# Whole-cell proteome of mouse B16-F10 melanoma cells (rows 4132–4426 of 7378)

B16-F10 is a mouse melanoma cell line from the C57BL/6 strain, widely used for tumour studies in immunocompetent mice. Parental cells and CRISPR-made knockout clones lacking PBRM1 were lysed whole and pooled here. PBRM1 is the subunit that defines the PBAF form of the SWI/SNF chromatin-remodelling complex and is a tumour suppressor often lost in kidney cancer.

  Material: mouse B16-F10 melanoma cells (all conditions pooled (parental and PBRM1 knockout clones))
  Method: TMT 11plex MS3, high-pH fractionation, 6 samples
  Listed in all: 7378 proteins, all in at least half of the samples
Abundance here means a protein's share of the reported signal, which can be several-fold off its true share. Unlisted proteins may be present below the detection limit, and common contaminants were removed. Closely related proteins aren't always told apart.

| gene | protein id | description | amount (ppm) |
| --- | --- | --- | --- |
| Dgke | Q9R1C6 | Diacylglycerol kinase epsilon | 47 |
| Get4 | Q9D1H7 | Golgi to ER traffic protein 4 homolog | 47 |
| Ntpcr | Q9CQA9 | Cancer-related nucleoside-triphosphatase homolog | 47 |
| Mastl | Q8C0P0 | Serine/threonine-protein kinase greatwall | 47 |
| Emc7 | Q9EP72 | Endoplasmic reticulum membrane protein complex subunit 7 | 47 |
| Epha7 | Q61772 | Ephrin type-A receptor 7 | 47 |
| Magi3 | Q9EQJ9 | Membrane-associated guanylate kinase, WW and PDZ domain-containing protein 3 | 47 |
| Enah | Q03173 | Protein enabled homolog | 47 |
| Tex2 | Q6ZPJ0 | Testis-expressed protein 2 | 47 |
| Maip1 | Q8BHE8 | m-AAA protease-interacting protein 1, mitochondrial | 47 |
| Rilpl1 | Q9JJC6 | RILP-like protein 1 | 47 |
| Smtn | Q921U8 | Smoothelin | 47 |
| Parp2 | O88554 | Poly [ADP-ribose] polymerase 2 | 47 |
| Nsrp1 | Q5NCR9 | Nuclear speckle splicing regulatory protein 1 | 47 |
| Urm1 | Q9D2P4 | Ubiquitin-related modifier 1 | 47 |
| Zhx2 | Q8C0C0 | Zinc fingers and homeoboxes protein 2 | 47 |
| Phf23 | Q8BSN5 | PHD finger protein 23 | 47 |
| Uros | P51163 | Uroporphyrinogen-III synthase | 47 |
| Myh14 | Q6URW6 | Myosin-14 | 47 |
| Arhgef25 | Q9CWR0 | Rho guanine nucleotide exchange factor 25 | 47 |
| Baz2a | Q91YE5 | Bromodomain adjacent to zinc finger domain protein 2A | 47 |
| Rmc1 | Q8VC42 | Regulator of MON1-CCZ1 complex | 47 |
| Fau | P62862 | Ubiquitin-like FUBI-ribosomal protein eS30 fusion protein | 46 |
| Nudt12 | Q9DCN1 | NAD-capped RNA hydrolase NUDT12 | 46 |
| Wdr83 | Q9DAJ4 | WD repeat domain-containing protein 83 | 46 |
| Uqcc2 | Q9CQY6 | Ubiquinol-cytochrome c reductase complex assembly factor 2 | 46 |
| Asnsd1 | Q8BFS9 | Asparagine synthetase domain-containing protein 1 | 46 |
| Zfp54 | E9PW05 | Zinc finger protein 54 | 46 |
| Tmem168 | Q91VX9 | Transmembrane protein 168 | 46 |
| Polk | Q9QUG2 | DNA polymerase kappa | 46 |
| Itfg1 | Q99KW9 | T-cell immunomodulatory protein | 46 |
| Fabp7 | P51880 | Fatty acid-binding protein, brain | 46 |
| Atp6ap2 | Q9CYN9 | Renin receptor | 46 |
| Pfn2 | Q9JJV2 | Profilin-2 | 46 |
| Rad17 | Q6NXW6 | Cell cycle checkpoint protein RAD17 | 46 |
| Pld3 | O35405 | 5'-3' exonuclease PLD3 | 46 |
| Ccdc12 | Q8R344 | Coiled-coil domain-containing protein 12 | 46 |
| Pdcl | Q9DBX2 | Phosducin-like protein | 46 |
| Lrrc8a | Q80WG5 | Volume-regulated anion channel subunit LRRC8A | 46 |
| Ppp6r2 | Q8R3Q2 | Serine/threonine-protein phosphatase 6 regulatory subunit 2 | 46 |
| Cdkn2aipnl | Q9D211 | CDKN2AIP N-terminal-like protein | 46 |
| Srp19 | Q9D7A6 | Signal recognition particle 19 kDa protein | 46 |
| Q8C0X8 | Q8C0X8 | Sperm motility kinase X | 46 |
| Wwox | Q91WL8 | WW domain-containing oxidoreductase | 46 |
| Ppp1r2 | Q9DCL8 | Protein phosphatase inhibitor 2 | 46 |
| Fibp | Q9JI19 | Acidic fibroblast growth factor intracellular-binding protein | 46 |
| Mad2l1bp | Q9DCX1 | MAD2L1-binding protein | 46 |
| Ppp1ca | P62137 | Serine/threonine-protein phosphatase PP1-alpha catalytic subunit | 46 |
| Lrsam1 | Q80ZI6 | E3 ubiquitin-protein ligase LRSAM1 | 46 |
| S100b | P50114 | Protein S100-B | 46 |
| Gpx8 | Q9D7B7 | Probable glutathione peroxidase 8 | 46 |
| Mrpl18 | Q9CQL5 | Large ribosomal subunit protein uL18m | 46 |
| Jagn1 | Q5XKN4 | Protein jagunal homolog 1 | 46 |
| Cpped1 | Q8BFS6 | Serine/threonine-protein phosphatase CPPED1 | 46 |
| Slc2a1 | P17809 | Solute carrier family 2, facilitated glucose transporter member 1 | 46 |
| Nkiras2 | Q9CR56 | NF-kappa-B inhibitor-interacting Ras-like protein 2 | 46 |
| Abcc5 | Q9R1X5 | ATP-binding cassette sub-family C member 5 | 46 |
| Gnao1 | P18872 | Guanine nucleotide-binding protein G(o) subunit alpha | 46 |
| Cep290 | Q6A078 | Centrosomal protein of 290 kDa | 46 |
| Afap1 | Q80YS6 | Actin filament-associated protein 1 | 46 |
| Rrp36 | Q3UFY0 | Ribosomal RNA processing protein 36 homolog | 46 |
| Nr2c2 | P49117 | Nuclear receptor subfamily 2 group C member 2 | 46 |
| Foxk1 | P42128 | Forkhead box protein K1 | 46 |
| Med29 | Q9DB91 | Mediator of RNA polymerase II transcription subunit 29 | 46 |
| Cd9 | P40240 | CD9 antigen | 46 |
| Nsmaf | O35242 | Protein FAN | 46 |
| Sp3 | O70494 | Transcription factor Sp3 | 46 |
| Atp11a | P98197 | Phospholipid-transporting ATPase IH | 45 |
| Rela | Q04207 | Transcription factor p65 | 45 |
| Ercc5 | P35689 | DNA excision repair protein ERCC-5 | 45 |
| Bard1 | O70445 | BRCA1-associated RING domain protein 1 | 45 |
| Rlig1 | Q8BHN7 | RNA ligase 1 | 45 |
| Dnajc17 | Q91WT4 | DnaJ homolog subfamily C member 17 | 45 |
| Eml3 | Q8VC03 | Echinoderm microtubule-associated protein-like 3 | 45 |
| Ccdc127 | Q3TC33 | Coiled-coil domain-containing protein 127 | 45 |
| Crtap | Q9CYD3 | Cartilage-associated protein | 45 |
| Twnk | Q8CIW5 | Twinkle mtDNA helicase | 45 |
| Fmc1 | Q9CR13 | Protein FMC1 homolog | 45 |
| Cnnm3 | Q32NY4 | Metal transporter CNNM3 | 45 |
| Med8 | Q9D7W5 | Mediator of RNA polymerase II transcription subunit 8 | 45 |
| Mrps33 | Q9D2R8 | Small ribosomal subunit protein mS33 | 45 |
| Ncbp2 | Q9CQ49 | Nuclear cap-binding protein subunit 2 | 45 |
| P10404 | P10404 | MLV-related proviral Env polyprotein | 45 |
| Lrrc41 | Q8K1C9 | Leucine-rich repeat-containing protein 41 | 45 |
| Ppp3r1 | Q63810 | Calcineurin subunit B type 1 | 45 |
| Pex1 | Q5BL07 | Peroxisomal ATPase PEX1 | 45 |
| Kif1c | O35071 | Kinesin-like protein KIF1C | 45 |
| Wdr53 | Q9DB94 | WD repeat-containing protein 53 | 45 |
| Snrnp27 | Q8K194 | U4/U6.U5 small nuclear ribonucleoprotein 27 kDa protein | 45 |
| Ecd | Q9CS74 | Protein ecdysoneless homolog | 45 |
| Med13 | Q5SWW4 | Mediator of RNA polymerase II transcription subunit 13 | 45 |
| S100a13 | P97352 | Protein S100-A13 | 45 |
| Ino80 | Q6ZPV2 | Chromatin-remodeling ATPase INO80 | 45 |
| Leng8 | Q8CBY3 | Leukocyte receptor cluster member 8 homolog | 45 |
| Ube2t | Q9CQ37 | Ubiquitin-conjugating enzyme E2 T | 45 |
| Ubl7 | Q91W67 | Ubiquitin-like protein 7 | 45 |
| Arpc1a | Q9R0Q6 | Actin-related protein 2/3 complex subunit 1A | 45 |
| Men1 | O88559 | Menin | 45 |
| Rgs12 | Q8CGE9 | Regulator of G-protein signaling 12 | 45 |
| Kifc3 | O35231 | Kinesin-like protein KIFC3 | 45 |
| Ccdc174 | Q3U155 | Coiled-coil domain-containing protein 174 | 45 |
| Bcr | Q6PAJ1 | Breakpoint cluster region protein | 45 |
| Klhdc2 | Q4G5Y1 | Kelch domain-containing protein 2 | 45 |
| Polr2g | P62488 | DNA-directed RNA polymerase II subunit RPB7 | 45 |
| Nenf | Q9CQ45 | Neudesin | 45 |
| Pfkfb2 | P70265 | 6-phosphofructo-2-kinase/fructose-2,6-bisphosphatase 2 | 45 |
| Ovca2 | Q9D7E3 | Esterase OVCA2 | 44 |
| Phka1 | P18826 | Phosphorylase b kinase regulatory subunit alpha, skeletal muscle isoform | 44 |
| Klhdc10 | Q6PAR0 | Kelch domain-containing protein 10 | 44 |
| Tagln | P37804 | Transgelin | 44 |
| Gmppa | Q922H4 | Mannose-1-phosphate guanylyltransferase regulatory subunit alpha | 44 |
| Meis2 | P97367 | Homeobox protein Meis2 | 44 |
| Gpalpp1 | Q69ZC8 | GPALPP motifs-containing protein 1 | 44 |
| Cst3 | P21460 | Cystatin-C | 44 |
| Mier3 | Q3UHF3 | Mesoderm induction early response protein 3 | 44 |
| Praf2 | Q9JIG8 | PRA1 family protein 2 | 44 |
| Araf | P04627 | Serine/threonine-protein kinase A-Raf | 44 |
| Pxn | Q8VI36 | Paxillin | 44 |
| Zgpat | Q8VDM1 | Zinc finger CCCH-type with G patch domain-containing protein | 44 |
| Tor1a | Q9ER39 | Torsin-1A | 44 |
| Dlx6 | P70397 | Homeobox protein DLX-6 | 44 |
| Prph | P15331 | Peripherin | 44 |
| Derl2 | Q8BNI4 | Derlin-2 | 44 |
| Gmppb | Q8BTZ7 | Mannose-1-phosphate guanylyltransferase catalytic subunit beta | 44 |
| Ift74 | Q8BKE9 | Intraflagellar transport protein 74 homolog | 44 |
| Mapkapk3 | Q3UMW7 | MAP kinase-activated protein kinase 3 | 44 |
| Rprd2 | Q6NXI6 | Regulation of nuclear pre-mRNA domain-containing protein 2 | 44 |
| Cnpy2 | Q9QXT0 | Protein canopy homolog 2 | 44 |
| Rbm42 | Q91V81 | RNA-binding protein 42 | 44 |
| Hpcal1 | P62748 | Hippocalcin-like protein 1 | 44 |
| Engase | Q8BX80 | Cytosolic endo-beta-N-acetylglucosaminidase | 44 |
| Cenpc | P49452 | Centromere protein C | 44 |
| Znf568 | E9PYI1 | Zinc finger protein 568 | 44 |
| Tubgcp5 | Q8BKN5 | Gamma-tubulin complex component 5 | 44 |
| Slc25a17 | O70579 | Peroxisomal membrane protein PMP34 | 44 |
| Ggh | Q9Z0L8 | Gamma-glutamyl hydrolase | 44 |
| Mga | A2AWL7 | MAX gene-associated protein | 44 |
| Lamb2 | Q61292 | Laminin subunit beta-2 | 44 |
| Flcn | Q8QZS3 | Folliculin | 44 |
| H2ac25 | Q8BFU2 | Histone H2A type 3 | 44 |
| Wfs1 | P56695 | Wolframin | 44 |
| Tsr2 | Q8C8T8 | Pre-rRNA-processing protein TSR2 homolog | 44 |
| Stk38l | Q7TSE6 | Serine/threonine-protein kinase 38-like | 44 |
| Limd2 | Q8BGB5 | LIM domain-containing protein 2 | 44 |
| Kirrel1 | Q80W68 | Kin of IRRE-like protein 1 | 44 |
| Rabac1 | Q9Z0S9 | Prenylated Rab acceptor protein 1 | 44 |
| Q9CWU4 | Q9CWU4 | UPF0690 protein C1orf52 homolog | 44 |
| Uqcrq | Q9CQ69 | Cytochrome b-c1 complex subunit 8 | 43 |
| Med22 | Q62276 | Mediator of RNA polymerase II transcription subunit 22 | 43 |
| Rex1bd | Q9CYZ6 | Required for excision 1-B domain-containing protein | 43 |
| Srebf1 | Q9WTN3 | Sterol regulatory element-binding protein 1 | 43 |
| Trip10 | Q8CJ53 | Cdc42-interacting protein 4 | 43 |
| Rfk | Q8CFV9 | Riboflavin kinase | 43 |
| Mbnl3 | Q8R003 | Muscleblind-like protein 3 | 43 |
| Ssu72 | Q9CY97 | RNA polymerase II subunit A C-terminal domain phosphatase SSU72 | 43 |
| Tars3 | Q8BLY2 | Threonine--tRNA ligase 2, cytoplasmic | 43 |
| Asap2 | Q7SIG6 | Arf-GAP with SH3 domain, ANK repeat and PH domain-containing protein 2 | 43 |
| Cox16 | Q9CR63 | Cytochrome c oxidase assembly protein COX16 homolog, mitochondrial | 43 |
| Retreg1 | Q8VE91 | Reticulophagy regulator 1 | 43 |
| Abhd6 | Q8R2Y0 | Monoacylglycerol lipase ABHD6 | 43 |
| Tmem147 | Q9CQG6 | BOS complex subunit TMEM147 | 43 |
| Klhl22 | Q99JN2 | Kelch-like protein 22 | 43 |
| Rnf14 | Q9JI90 | E3 ubiquitin-protein ligase RNF14 | 43 |
| Igf2bp2 | Q5SF07 | Insulin-like growth factor 2 mRNA-binding protein 2 | 43 |
| Dnajc24 | Q91ZF0 | DnaJ homolog subfamily C member 24 | 43 |
| Snx14 | Q8BHY8 | Sorting nexin-14 | 43 |
| Wbp2 | P97765 | WW domain-binding protein 2 | 43 |
| Pomt1 | Q8R2R1 | Protein O-mannosyl-transferase 1 | 43 |
| Paat | Q9D2Q3 | ATPase PAAT | 43 |
| Tra2a | Q6PFR5 | Transformer-2 protein homolog alpha | 43 |
| Abi1 | Q8CBW3 | Abl interactor 1 | 43 |
| Wwp2 | Q9DBH0 | NEDD4-like E3 ubiquitin-protein ligase WWP2 | 43 |
| Scap | Q6GQT6 | Sterol regulatory element-binding protein cleavage-activating protein | 43 |
| Atr | Q9JKK8 | Serine/threonine-protein kinase ATR | 43 |
| Tdrkh | Q80VL1 | Tudor and KH domain-containing protein | 43 |
| Tmem192 | Q9CXT7 | Transmembrane protein 192 | 43 |
| Pde6d | O55057 | Retinal rod rhodopsin-sensitive cGMP 3',5'-cyclic phosphodiesterase subunit delta | 43 |
| Tom1 | O88746 | Target of Myb1 membrane trafficking protein | 43 |
| Gamt | O35969 | Guanidinoacetate N-methyltransferase | 43 |
| Ccnd3 | P30282 | G1/S-specific cyclin-D3 | 43 |
| Plscr1 | Q9JJ00 | Phospholipid scramblase 1 | 43 |
| Borcs6 | Q9D6W8 | BLOC-1-related complex subunit 6 | 43 |
| Sipa1 | P46062 | Signal-induced proliferation-associated protein 1 | 43 |
| Pwwp3a | Q6DID5 | PWWP domain-containing DNA repair factor 3A | 43 |
| Slc30a9 | Q5IRJ6 | Proton-coupled zinc antiporter SLC30A9, mitochondrial | 43 |
| Mis18bp1 | Q80WQ8 | Mis18-binding protein 1 | 43 |
| Hmgn3 | Q9DCB1 | High mobility group nucleosome-binding domain-containing protein 3 | 43 |
| Pym1 | Q8CHP5 | Partner of Y14 and mago | 43 |
| Gorab | Q8BRM2 | RAB6-interacting golgin | 43 |
| Nagk | Q9QZ08 | N-acetyl-D-glucosamine kinase | 43 |
| Efr3a | Q8BG67 | Protein EFR3 homolog A | 43 |
| Kri1 | Q8VDQ9 | Protein KRI1 homolog | 43 |
| Tbc1d10a | P58802 | TBC1 domain family member 10A | 43 |
| Reep4 | Q8K072 | Receptor expression-enhancing protein 4 | 43 |
| Znf609 | Q8BZ47 | Zinc finger protein 609 | 43 |
| Rasa2 | P58069 | Ras GTPase-activating protein 2 | 42 |
| Q8VE95 | Q8VE95 | UPF0598 protein C8orf82 homolog | 42 |
| Eef1akmt2 | Q9D853 | EEF1A lysine methyltransferase 2 | 42 |
| Ercc1 | P07903 | DNA excision repair protein ERCC-1 | 42 |
| Yipf1 | Q91VU1 | Protein YIPF1 | 42 |
| Ttc5 | Q99LG4 | Tetratricopeptide repeat protein 5 | 42 |
| Alkbh8 | Q80Y20 | tRNA (carboxymethyluridine(34)-5-O)-methyltransferase ALKBH8 | 42 |
| Cpsf4 | Q8BQZ5 | Cleavage and polyadenylation specificity factor subunit 4 | 42 |
| Impact | O55091 | Protein IMPACT | 42 |
| Mrpl28 | Q9D1B9 | Large ribosomal subunit protein bL28m | 42 |
| Gga2 | Q6P5E6 | ADP-ribosylation factor-binding protein GGA2 | 42 |
| Cdca5 | Q9CPY3 | Sororin | 42 |
| Trappc5 | Q9CQA1 | Trafficking protein particle complex subunit 5 | 42 |
| Tsc2 | Q61037 | Tuberin | 42 |
| Cep250 | Q60952 | Centrosome-associated protein CEP250 | 42 |
| Pigk | Q9CXY9 | GPI-anchor transamidase | 42 |
| Sirt1 | Q923E4 | NAD-dependent protein deacetylase sirtuin-1 | 42 |
| Coq5 | Q9CXI0 | 2-methoxy-6-polyprenyl-1,4-benzoquinol methylase, mitochondrial | 42 |
| Ubap1 | Q8BH48 | Ubiquitin-associated protein 1 | 42 |
| Nlrx1 | Q3TL44 | NLR family member X1 | 42 |
| Knl1 | Q66JQ7 | Outer kinetochore KNL1 complex subunit KNL1 | 42 |
| Exoc6 | Q8R313 | Exocyst complex component 6 | 42 |
| Fignl1 | Q8BPY9 | Fidgetin-like protein 1 | 42 |
| Actr5 | Q80US4 | Actin-related protein 5 | 42 |
| Creb1 | Q01147 | Cyclic AMP-responsive element-binding protein 1 | 42 |
| Agpat1 | O35083 | 1-acyl-sn-glycerol-3-phosphate acyltransferase alpha | 42 |
| Zfyve19 | Q9DAZ9 | Abscission/NoCut checkpoint regulator | 42 |
| Ccnh | Q61458 | Cyclin-H | 42 |
| Nol7 | Q9D7Z3 | U3 small nucleolar RNA-associated protein NOL7 | 42 |
| Apool | Q78IK4 | MICOS complex subunit Mic27 | 42 |
| Eif4ebp1 | Q60876 | Eukaryotic translation initiation factor 4E-binding protein 1 | 42 |
| Ggt7 | Q99JP7 | Glutathione hydrolase 7 | 42 |
| Cdkn1b | P46414 | Cyclin-dependent kinase inhibitor 1B | 42 |
| Papolg | Q6PCL9 | Poly(A) polymerase gamma | 42 |
| Actr1b | Q8R5C5 | Beta-centractin | 42 |
| Tipin | Q91WA1 | TIMELESS-interacting protein | 42 |
| Sass6 | Q80UK7 | Spindle assembly abnormal protein 6 homolog | 42 |
| Pi4k2a | Q2TBE6 | Phosphatidylinositol 4-kinase type 2-alpha | 42 |
| Birc5 | O70201 | Baculoviral IAP repeat-containing protein 5 | 42 |
| Mafg | O54790 | Transcription factor MafG | 41 |
| Chchd6 | Q91VN4 | MICOS complex subunit Mic25 | 41 |
| Shroom2 | A2ALU4 | Protein Shroom2 | 41 |
| Q91V76 | Q91V76 | Ester hydrolase C11orf54 homolog | 41 |
| Guk1 | Q64520 | Guanylate kinase | 41 |
| Gyg1 | Q9R062 | Glycogenin-1 | 41 |
| Cenph | Q9QYM8 | Centromere protein H | 41 |
| Mapda | Q80SY6 | N6-Methyl-AMP deaminase | 41 |
| Rpa2 | Q62193 | Replication protein A 32 kDa subunit | 41 |
| Naga | Q9QWR8 | Alpha-N-acetylgalactosaminidase | 41 |
| Gnaq | P21279 | Guanine nucleotide-binding protein G(q) subunit alpha | 41 |
| Dpf2 | Q61103 | Zinc finger protein ubi-d4 | 41 |
| Saraf | Q8R3Q0 | Store-operated calcium entry-associated regulatory factor | 41 |
| Gid4 | Q9CPY6 | Glucose-induced degradation protein 4 homolog | 41 |
| Arhgef40 | Q3UPH7 | Rho guanine nucleotide exchange factor 40 | 41 |
| Cdc26 | Q99JP4 | Anaphase-promoting complex subunit CDC26 | 41 |
| Evi5 | P97366 | Ecotropic viral integration site 5 protein | 41 |
| Cmbl | Q8R1G2 | Carboxymethylenebutenolidase homolog | 41 |
| Afg1l | Q3V384 | AFG1-like ATPase | 41 |
| Phldb2 | Q8K1N2 | Pleckstrin homology-like domain family B member 2 | 41 |
| Shprh | Q7TPQ3 | E3 ubiquitin-protein ligase SHPRH | 41 |
| Lyst | P97412 | Lysosomal-trafficking regulator | 41 |
| Polr3h | Q9D2C6 | DNA-directed RNA polymerase III subunit RPC8 | 41 |
| Adgrg1 | Q8K209 | Adhesion G-protein coupled receptor G1 | 41 |
| Tut1 | Q8R3F9 | Speckle targeted PIP5K1A-regulated poly(A) polymerase | 41 |
| Apoe | P08226 | Apolipoprotein E | 41 |
| Slc25a22 | Q9D6M3 | Mitochondrial glutamate carrier 1 | 41 |
| Arf5 | P84084 | ADP-ribosylation factor 5 | 41 |
| Fbxo4 | Q8CHQ0 | F-box only protein 4 | 41 |
| Adcy3 | Q8VHH7 | Adenylate cyclase type 3 | 41 |
| Rnf181 | Q9CY62 | E3 ubiquitin-protein ligase RNF181 | 41 |
| Decr2 | Q9WV68 | Peroxisomal 2,4-dienoyl-CoA reductase [(3E)-enoyl-CoA-producing] | 41 |
| Aen | Q9CZI9 | Apoptosis-enhancing nuclease | 41 |
| Wdr89 | Q9D0R9 | WD repeat-containing protein 89 | 41 |
| Arl6ip1 | Q9JKW0 | ADP-ribosylation factor-like protein 6-interacting protein 1 | 41 |
| Wdr47 | Q8CGF6 | WD repeat-containing protein 47 | 41 |
| Zhx1 | P70121 | Zinc fingers and homeoboxes protein 1 | 41 |
| Pno1 | Q9CPS7 | RNA-binding protein PNO1 | 41 |
| Wdr45 | Q91VM3 | WD repeat domain phosphoinositide-interacting protein 4 | 41 |
| Kdm4a | Q8BW72 | Lysine-specific demethylase 4A | 40 |
| Fra10ac1 | Q8BP78 | Protein FRA10AC1 homolog | 40 |
| Rhob | P62746 | Rho-related GTP-binding protein RhoB | 40 |
| Mtbp | Q8BJS8 | Mdm2-binding protein | 40 |
| Coq6 | Q8R1S0 | Ubiquinone biosynthesis monooxygenase COQ6, mitochondrial | 40 |
| Syvn1 | Q9DBY1 | E3 ubiquitin-protein ligase synoviolin | 40 |
| Znf593 | Q9DB42 | Zinc finger protein 593 | 40 |
| Fuca2 | Q99KR8 | Plasma alpha-L-fucosidase | 40 |
| Reep3 | Q99KK1 | Receptor expression-enhancing protein 3 | 40 |
| C1galt1c1 | Q9JMG2 | C1GALT1-specific chaperone 1 | 40 |
| H1-1 | P43275 | Histone H1.1 | 40 |
| Snta1 | Q61234 | Alpha-1-syntrophin | 40 |
| Aifm2 | Q8BUE4 | Ferroptosis suppressor protein 1 | 40 |
| Ercc6 | F8VPZ5 | DNA excision repair protein ERCC-6 | 40 |
| Atg2a | Q6P4T0 | Autophagy-related protein 2 homolog A | 40 |
| Uhrf2 | Q7TMI3 | E3 ubiquitin-protein ligase UHRF2 | 40 |
| Ets1 | P27577 | Protein C-ets-1 | 40 |
| Mbd2 | Q9Z2E1 | Methyl-CpG-binding domain protein 2 | 40 |
| Tom1l1 | Q923U0 | TOM1-like protein 1 | 40 |
| Spc25 | Q3UA16 | Kinetochore protein Spc25 | 40 |
| Fn3krp | Q8K274 | Ketosamine-3-kinase | 40 |
| Gpcpd1 | Q8C0L9 | Glycerophosphocholine phosphodiesterase GPCPD1 | 40 |